Fbxl20 (F-box/LRR-repeat protein 20) in Mus musculus

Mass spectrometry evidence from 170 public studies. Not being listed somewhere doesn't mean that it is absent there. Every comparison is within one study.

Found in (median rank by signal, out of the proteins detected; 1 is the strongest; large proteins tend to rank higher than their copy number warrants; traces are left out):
• full-grown oocytes; #1000 of 4200 (1 study)
• cortex; #1700 of 6700 (1 study)
• liver-recruited macrophages; #1500 of 4600 (1 study)
• morula; #990 of 1600 (3 studies, 660 to 1900)
• mini-oocytes; #2000 of 6000 (1 study)
• thoracic aorta; #2400 of 7900 (1 study)
• kidney glomerulus; #2800 of 8800 (1 study)
• cortical astrocytes; #2400 of 6500 (1 study)
• glomeruli; #3100 of 9700 (1 study)
• podocytes; #2400 of 5500 (2 studies, 1900 to 3000)
• MIN6 cells; #3000 of 8300 (1 study)
• blastocyst; #2200 of 4200 (3 studies, 1100 to 2600)
• 8-cell embryo; #2100 of 3900 (2 studies, 1500 to 2700)
• fibroblasts; #3100 of 7900 (1 study)
• subcutaneous adipose tissue; #3300 of 8700 (1 study)
• MH22a cells; #2800 of 6300 (1 study)
• striatum; #3200 of 7800 (3 studies, 2900 to 4200)
• bone marrow-derived macrophages; #2900 of 6400 (2 studies, 2800 to 3100)
• colon epithelial cells; #3300 of 7700 (1 study)
• T-cell blasts; #2400 of 4100 (1 study)
• astrocytes; #3100 of 6800 (2 studies, 2200 to 4000)
• circle of Willis; #2400 of 4000 (1 study)
• embryo head; #3300 of 7400 (1 study)
• peritoneal macrophages; #3200 of 6800 (1 study)
• naive CD4+ T cells; #2600 of 4500 (1 study)
• hepatoma cells; #3600 of 8600 (1 study)
• retina; #3400 of 7300 (3 studies, 2000 to 4700)
• glomerular endothelial cells; #2500 of 4000 (1 study)
• visceral adipose tissue; #3800 of 8700 (1 study)
• skin fibroblasts; #3000 of 5400 (1 study)
• pancreatic islets; #3800 of 8400 (3 studies, 2900 to 5700)
• spinal cord macrophages; #3800 of 8400 (1 study)
• splenic red pulp macrophages; #3400 of 6400 (1 study)
• lung; #3900 of 8400 (5 studies, 2900 to 5200)
• nucleus accumbens; #3100 of 5400 (1 study)
• brain endothelial cells; #3600 of 7200 (1 study)
• brain; #3500 of 6700 (19 studies, middle half 3200 to 3900)
• embryonic cerebral cortex; #3400 of 6200 (2 studies, 2400 to 4400)
• brown adipose tissue; #3200 of 5400 (4 studies, 2000 to 4200)
• microglia; #3600 of 6700 (6 studies, 2700 to 4300)
• embryonic fibroblasts; #4100 of 8200 (5 studies, 3800 to 4800)
• tenocytes; #3500 of 6200 (1 study)
• primary neurons; #4300 of 9200 (1 study)
• gonadal white adipocytes; #3900 of 7600 (1 study)
• gastruloids; #3400 of 5500 (1 study)
• peritoneal mast cells; #3100 of 4700 (1 study)
• subcutaneous white adipose tissue; #3800 of 6900 (2 studies, 2500 to 5000)
• cultured microglia; #3800 of 7000 (1 study)
• hippocampus; #3600 of 6000 (11 studies, middle half 3300 to 4100)
• testis; #4300 of 8400 (3 studies, 4100 to 5100)
• cardiomyocytes; #3500 of 5500 (1 study)
• neural retina; #3700 of 6200 (2 studies, 3400 to 4000)
• cortical neurons; #4200 of 7700 (2 studies, 3600 to 4700)
• embryonic stem cells; #4100 of 7200 (4 studies, 3000 to 5400)
• dentate gyrus; #3300 of 4700 (1 study)
• cerebral cortex; #3900 of 6600 (5 studies, 2900 to 4600)
• spinal cord stem cell cultures; #3400 of 4900 (1 study)
• thymus; #4300 of 7900 (2 studies, 4000 to 4600)
• N9 microglia; #3900 of 6300 (1 study)
• neocortex; #3500 of 5100 (1 study)
• epididymal white adipose tissue; #4000 of 6700 (2 studies)
• intestine; #4500 of 8000 (1 study)
• hypothalamus; #4200 of 7100 (3 studies, 3800 to 4900)
• sciatic nerve; #4200 of 7000 (3 studies, 3900 to 4400)
• prefrontal cortex; #3800 of 5700 (2 studies, 3500 to 4100)
• lung tumor; #3700 of 5500 (1 study)
• gonadal adipose tissue; #4000 of 6400 (1 study)
• hippocampal neurons; #4300 of 7300 (2 studies, 4200 to 4500)
• CD4+ T cells; #4400 of 7400 (2 studies, 3400 to 5400)
• liver; #4500 of 7900 (9 studies, middle half 4000 to 5500)
• spleen; #4600 of 8100 (3 studies, 2900 to 4900)
• lung fibroblasts; #4300 of 7100 (1 study)
• CD8+ T cells; #4500 of 7700 (2 studies, 3900 to 5100)
• B cells; #4300 of 7000 (2 studies, 4200 to 4500)
• Th2 cells; #4500 of 7200 (1 study)
• liver sinusoidal endothelial cells; #4300 of 6500 (1 study)
• somites; #4700 of 7800 (1 study)
• lymph node T cells; #4500 of 7000 (1 study)
• pancreatic cancer cells; #4500 of 7100 (1 study)
• cerebellum; #4500 of 6900 (3 studies, 4200 to 4500)
• IMG microglial cells; #4800 of 7700 (2 studies, 4700 to 5000)
• dorsal root ganglion; #4900 of 7900 (3 studies, 2300 to 5300)
• BV-2 cells; #5000 of 8100 (1 study)
• anterior presomitic mesoderm; #4900 of 7800 (1 study)
• stomach; #4900 of 7700 (3 studies, 4800 to 5800)
• posterior presomitic mesoderm; #5000 of 7800 (1 study)
• B16-F10 cells; #4900 of 7400 (1 study)
• kidney; #5100 of 7900 (5 studies, 2200 to 7000)
• thalamus; #5500 of 8800 (1 study)
• colon; #6000 of 8800 (1 study)

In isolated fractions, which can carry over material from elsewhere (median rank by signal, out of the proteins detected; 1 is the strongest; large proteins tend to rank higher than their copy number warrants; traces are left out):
• mesothelial cells, membranes; #1300 of 6000 (1 study)

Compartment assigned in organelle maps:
• plasma membrane (UniProt gives cytoplasm); E14TG2a cells
• endoplasmic reticulum (UniProt gives cytoplasm); cortical neurons

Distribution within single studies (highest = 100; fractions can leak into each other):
• morula 100, blastocyst 94, 8-cell embryo 54, 4-cell embryo 27, down to MII oocytes 18
• cultured microglia 100, microglia 91, BV-2 cells 48
• fractions of 4T1 cells: 2800 g pellet 100, large extracellular vesicles 89, small extracellular vesicles 70, blebbisomes 34, down to motile vesicles 13

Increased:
• 8-cell embryo vs 4-cell embryo — mouse oocytes and preimplantation embryos — 2× (n=3)
• MYCi361 vs untreated, both activated — primary B cells from mouse lymph nodes — 2.2× (n=3)
• blastocyst vs full-grown oocyte — blastocysts from C57BL/6J female x PWK/PhJ male mice, cultured in vitro from 8-cell embryos vs full-grown oocytes of C57BL/6J female mice — quantified only in Blastocyst (n=2)
• Foxk1 knockout vs wild type, CD3/CD28 stimulation for 24 h — CD8+ T cells from wild-type mice — 1.6× (n=4)
• CYLD-deficient vs wild-type, day 3 of reprogramming — mouse embryonic fibroblasts and early iPSC colonies during reprogramming with Yamanaka factors — 2.4× (n=3)
• CYLD-deficient vs wild-type, day 4 of reprogramming — mouse embryonic fibroblasts and early iPSC colonies during reprogramming with Yamanaka factors — 1.7× (n=3)
• 2iL to serum/LIF for 3 days vs 2iL — mouse E14Tg2a embryonic stem cells — quantified only in SL day 3 (n=3)
• PD0325901 only (CHIR99021 withdrawn) for 3 days vs 2iL — mouse E14Tg2a embryonic stem cells — 3.1× (n=3)
• Lsd1 knockout vs wild type — mouse CCE embryonic stem cells — 1.3× (n=4)
• 50 nM rapamycin (40 h) vs DMSO in control cells — mouse EPP2 pancreatic cancer cells with doxycycline-induced Cas9 — 1.8× (n=5)
• Ctu1 knockout vs control, both with 50 nM rapamycin — mouse EPP2 pancreatic cancer cells with doxycycline-induced Cas9 — 1.6× (n=5)
• Elp3 knockout vs control, both with 50 nM rapamycin — mouse EPP2 pancreatic cancer cells with doxycycline-induced Cas9 — 1.7× (n=5)
• 50 nM rapamycin (40 h) vs DMSO in Ctu1 knockout cells — mouse EPP2 pancreatic cancer cells with doxycycline-induced Cas9 — 2.5× (n=5)
• 50 nM rapamycin (40 h) vs DMSO in Elp3 knockout cells — mouse EPP2 pancreatic cancer cells with doxycycline-induced Cas9 — 2.3× (n=5)
• hepatocyte-specific Atg7 knockout vs control — cytoplasmic fraction of livers from 3-month-old C57BL/6 mice — 2×
• 450 mOsm/l medium vs 350 mOsm/l control, both at 37 °C — quiescent primary lung fibroblasts from mice, grown to confluence in culture — 1.3× (n=2)
• morula vs 8-cell embryo — mouse oocytes and preimplantation embryos — 1.8× (n=3)
• early pachytene vs zygotene spermatocytes — sorted male germ cells from mouse testis — 1.8× (n=3)

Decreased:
• activated vs naive — primary B cells from mouse lymph nodes — 4.5× (n=3)
• LPS and IL-4 (24 h) vs naive — CD19+ B cells sorted from lymph nodes of adult C57BL/6 mice — 2.8× (n=3)
• anti-CD40 + IL-4 (40 h) vs naive — B cells purified from lymph nodes of adult C57BL/6 mice — 2.6× (n=3)
• anti-IgM (40 h) vs naive — B cells purified from lymph nodes of adult C57BL/6 mice — 1.6× (n=3)
• anti-IgM + anti-CD40 (40 h) vs naive — B cells purified from lymph nodes of adult C57BL/6 mice — 2.6× (n=3)
• anti-IgM + anti-CD40 + IL-4 (40 h) vs naive — B cells purified from lymph nodes of adult C57BL/6 mice — 2.5× (n=3)
• anti-IgM + IL-4 (40 h) vs naive — B cells purified from lymph nodes of adult C57BL/6 mice — 3× (n=3)
• FOXO inhibitor vs none, both under mTOR inhibitor for 2 days — single pre-implantation mouse embryos — 1.9× (n=5)
• FOXK1 overexpression vs empty vector, non-stimulated — primary CD4+ T cells from mice transduced with a Foxk1 vector vs primary CD4+ T cells from mice transduced with an empty vector — 1.5× (n=4)
• wild-type C. rodentium-attached cells (6 dpi) vs uninfected — EpCAM+ colonic epithelial cells sorted from distal colon of C57BL/6 mice — 1.3× (n=3)
• wild-type LSD1 rescue vs Lsd1 knockout — mouse CCE embryonic stem cells — 1.3× (n=4)
• 48 h vs 0 h — mouse embryonic stem cell-derived gastruloids — 1.6× (n=3)
• 72 h vs 0 h — mouse embryonic stem cell-derived gastruloids — 1.6× (n=3)
• 96 h vs 0 h — mouse embryonic stem cell-derived gastruloids — 1.5× (n=3)
• 6-AN/Cys@ZIF-8 (24 h) vs untreated — mouse Hepa1-6 hepatoma cells — 1.7× (n=4)
• LPS (24 h) vs untreated, in wild type cells — immortalized adult-derived mouse microglial (IMG) cells — 1.8× (n=3)
• LPS (24 h) vs untreated, in Kdm5b knockout cells — immortalized adult-derived mouse microglial (IMG) cells — 1.9× (n=3)
• wild-type Citrobacter rodentium infection vs uninfected — intestinal epithelial cells isolated from the colon of mice — 1.3× (n=2)
• 4F mini-oocytes (day 21) vs in vivo fully grown oocytes — oocyte-like cells (mini-oocytes) induced in culture from mouse embryonic stem cells vs fully grown oocytes collected from ovaries of mice — 2.6× (n=3)
• early diplotene vs late pachytene spermatocytes — sorted male germ cells from mouse testis — 1.6× (n=3)

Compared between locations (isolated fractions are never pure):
• MoVes vs small EVs — extracellular vesicles from mouse 4T1 breast cancer cells — 4.1× lower (n=3)
• MoVes vs large EVs — extracellular vesicles from mouse 4T1 breast cancer cells — 6.8× lower (n=3)
• TIS vs parental cell lysate — Mus musculus T-cell blasts — 4.2× higher (n=3)

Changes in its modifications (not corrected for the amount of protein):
• S421 phosphorylation (Q9CZV8): EPO vs untreated, wild-type JAK2 — mouse Ba/F3 pro-B cells expressing JAK2 — 2.1× lower (n=4)
• S421 phosphorylation (Q9CZV8): ruxolitinib and EPO vs EPO alone, wild-type JAK2 — mouse Ba/F3 pro-B cells expressing JAK2 — 1.7× higher (n=4)
• T417 phosphorylation (Q9CZV8): JAK2 V617F vs wild-type JAK2, both untreated — mouse Ba/F3 pro-B cells expressing JAK2 — 1.5× lower (n=4)
• T417 phosphorylation (Q9CZV8): EPO vs untreated, wild-type JAK2 — mouse Ba/F3 pro-B cells expressing JAK2 — 2.1× lower (n=4)
• T417 phosphorylation (Q9CZV8): ruxolitinib and EPO vs EPO alone, wild-type JAK2 — mouse Ba/F3 pro-B cells expressing JAK2 — 1.7× higher (n=4)
• T417 phosphorylation (Q9CZV8): long-acting glucagon analogue vs vehicle, chow diet — liver of mice — 1.7× lower (n=4)
• T417 phosphorylation (Q9CZV8): day 3 vs day 1 after plating, Erk1 R84H — mouse NIH3T3 cell clones stably expressing human Erk1 — 2× higher (n=3)